# Gallus gallus LRRFIP2, Uncharacterized protein

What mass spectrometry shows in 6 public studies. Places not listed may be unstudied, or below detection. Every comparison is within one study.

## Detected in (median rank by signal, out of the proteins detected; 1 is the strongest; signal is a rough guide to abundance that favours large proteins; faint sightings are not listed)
• DT40 cells	rank 2000 of 6100 (1 study)
• brain	rank 2100 of 6300 (1 study)
• liver	rank 2400 of 5300 (1 study)
• bursa of Fabricius (Gallus gallus with Reticuloendotheliosis virus)	rank 2500 of 5600 (1 study)
• midbrain	rank 3400 of 5800 (1 study)

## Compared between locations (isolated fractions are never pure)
• migrasomes (collagen) vs cell body, in Gallus gallus embryo cells: 1.4-fold lower (n=3)
• migrasomes (trypsin) vs cell body, in Gallus gallus embryo cells: 1.6-fold lower (n=2)